**RGD1310712 – Protein RGD1310712, Rattus norvegicus**

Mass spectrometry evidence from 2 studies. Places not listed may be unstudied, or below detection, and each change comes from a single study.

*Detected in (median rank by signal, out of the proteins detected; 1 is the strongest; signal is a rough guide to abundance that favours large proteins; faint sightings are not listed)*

* R28 cells  rank 2600 of 4200 (1 study)

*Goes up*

* 3 days of differentiation vs undifferentiated myoblasts [membrane-enriched fraction of rat L6 myoblast cell line differentiated into myotubes]: 1.5-fold (n=3)
* 7-day myotubes vs undifferentiated myoblasts [membrane-enriched fraction of rat L6 myoblast cell line differentiated into myotubes]: 1.8-fold (n=3)